## SCP domain-containing protein (PP_3563) in Pseudomonas putida [Q88H02]

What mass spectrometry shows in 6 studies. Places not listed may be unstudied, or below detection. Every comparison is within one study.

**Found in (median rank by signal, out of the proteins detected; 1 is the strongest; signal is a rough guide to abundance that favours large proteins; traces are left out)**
cultured cells [#1800 of 2600 (4 studies, 1200 to 1900)]

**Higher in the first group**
24 h vs 8 h in tubes — Pseudomonas putida KT2440 engineered strain 2595 — 3.7-fold (n=3)
CRISPRi PP_0368+PP_0528+PP_0812 vs control strain — Pseudomonas putida KT2440 CRISPRi strains engineered for isoprenol production — 3.6-fold (n=3)
CRISPRi PP_0812+PP_0813+PP_4189 vs control strain — Pseudomonas putida KT2440 CRISPRi strains engineered for isoprenol production — 3.5-fold (n=3)
CRISPRi PP_0813+PP_0814+PP_0815 vs control strain — Pseudomonas putida KT2440 CRISPRi strains engineered for isoprenol production — 2.4-fold (n=3)
CRISPRi PP_0814+PP_0815+PP_1506 vs control strain — Pseudomonas putida KT2440 CRISPRi strains engineered for isoprenol production — 4.1-fold (n=3)
0.2 mM NaF vs no NaF in crcB deletion — Pseudomonas putida KT2440 cells in early exponential growth — 1.8-fold (n=3)

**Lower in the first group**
50 uM PQQ vs DMSO, start-phase culture — Pseudomonas putida KT2440 cells — 2.4-fold (n=4)